**Neurospora crassa NCU03042 (U2 snRNP component prp10)**

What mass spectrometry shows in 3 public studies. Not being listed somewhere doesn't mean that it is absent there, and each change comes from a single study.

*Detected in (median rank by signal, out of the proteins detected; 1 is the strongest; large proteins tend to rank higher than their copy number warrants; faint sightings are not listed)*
- mycelium — rank 1200 of 3600 (1 study)
- conidia — rank 1400 of 3600 (1 study)
- cultured cells — rank 1400 of 3200 (2 studies, 880 to 2000)